Effect of mutating the ADNP HP1-binding PxVxL motif on its partners in mouse embryonic stem cells

HP1 proteins bind partners through a short PxVxL motif recognised by their chromoshadow domain. ADNP uses such a motif to recruit HP1 into the ChAHP complex alongside the remodeler CHD4. Tagged ADNP with a mutated PxVxL motif was immunoprecipitated from mouse embryonic stem cells and compared with tagged wild-type ADNP.

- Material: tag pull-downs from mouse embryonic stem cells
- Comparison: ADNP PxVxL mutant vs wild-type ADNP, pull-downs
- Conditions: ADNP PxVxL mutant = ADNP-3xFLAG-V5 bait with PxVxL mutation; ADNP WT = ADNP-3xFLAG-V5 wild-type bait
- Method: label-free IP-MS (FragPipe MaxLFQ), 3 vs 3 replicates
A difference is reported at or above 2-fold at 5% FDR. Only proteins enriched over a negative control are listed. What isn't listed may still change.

Of 311 proteins tested, none was higher and 2 lower in “ADNP PxVxL mutant” than in “ADNP WT”.

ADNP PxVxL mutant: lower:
symbol	name	fold	replicates agreeing
Cbx3	Chromobox protein homolog 3	9.1-fold	3/3
Cbx1	Chromobox protein homolog 1	6-fold	2/2

The HP1 proteins CBX3 (HP1 gamma) and CBX1 (HP1 beta) drop sharply with the mutant bait. CHD4 binding is not significantly reduced, so the motif appears to tether HP1 independently of the remodeler.